**Bos taurus Ketimine reductase mu-crystallin (CRYM)**

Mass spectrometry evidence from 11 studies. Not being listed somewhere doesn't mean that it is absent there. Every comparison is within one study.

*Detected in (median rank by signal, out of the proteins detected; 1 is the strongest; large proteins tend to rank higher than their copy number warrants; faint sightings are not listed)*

* arcuate nucleus — #100 of 4300 (1 study)
* vitreous humor — #160 of 1200 (1 study)
* cerebral cortex — #270 of 1200 (1 study)
* liver — #290 of 720 (1 study)
* kidney — #1400 of 5200 (1 study)
* submandibular gland — #1200 of 3100 (1 study)
* testis — #2100 of 4400 (1 study)
* anterior pituitary — #2100 of 3800 (1 study)

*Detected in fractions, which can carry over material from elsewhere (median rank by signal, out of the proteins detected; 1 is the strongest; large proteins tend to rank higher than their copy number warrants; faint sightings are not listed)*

* vitreous humor, extracellular vesicles — #60 of 970 (1 study)
* rod outer segments, membranes — #250 of 2900 (1 study)
* lens cortex, soluble fraction — #180 of 710 (1 study)
* lens cortex, insoluble fraction — #320 of 1200 (1 study)

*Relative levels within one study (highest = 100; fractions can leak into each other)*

* ovarian medulla decellularized extracellular matrix 100

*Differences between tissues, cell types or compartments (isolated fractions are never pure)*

* ovarian cortex vs ovarian medulla, in Bos taurus decellularized extracellular matrix: 2.5x lower (n=10)